== Homo sapiens Zinc finger protein 804B (ZNF804B) [A4D1E1] ==

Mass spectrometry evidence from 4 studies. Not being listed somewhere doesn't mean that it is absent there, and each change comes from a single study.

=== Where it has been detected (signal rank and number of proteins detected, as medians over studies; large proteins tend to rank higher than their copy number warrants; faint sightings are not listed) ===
* NCI-H1650 cells | rank 980 of 3300 (1 study)
* Merkel cell carcinoma xenograft tumor (Homo sapiens with Mus musculus) | rank 6600 of 11000 (1 study)

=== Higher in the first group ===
* 48 h after enzymatic dissociation vs undissociated monolayer [human induced pluripotent stem cell-derived retinal pigment epithelium monolayers]: 4-fold (n=3)

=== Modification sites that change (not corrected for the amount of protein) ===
* S877 phosphorylation (A4D1E1): okadaic acid vs untreated [human retinal pigment epithelial cells]: 1.4-fold lower (n=3)